== Equus caballus SEC24C (SEC24 homolog C, COPII coat complex component) [ENSECAP00000019290] ==

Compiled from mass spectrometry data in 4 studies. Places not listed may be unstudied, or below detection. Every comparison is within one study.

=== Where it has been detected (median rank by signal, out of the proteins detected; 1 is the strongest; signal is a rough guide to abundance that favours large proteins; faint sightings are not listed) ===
- myofibroblasts: no. 840 of 3200 (1 study)
- endometrium: no. 1200 of 2000 (1 study)
- right atrium: no. 1900 of 4800 (1 study)
- left atrium: no. 1900 of 4500 (1 study)
- right ventricle: no. 2000 of 4600 (1 study)
- left ventricle: no. 2000 of 4500 (1 study)
- common digital extensor tendon: no. 2300 of 3800 (1 study)
- deep digital flexor tendon: no. 2300 of 3900 (1 study)
- superficial digital flexor tendon: no. 2700 of 4600 (1 study)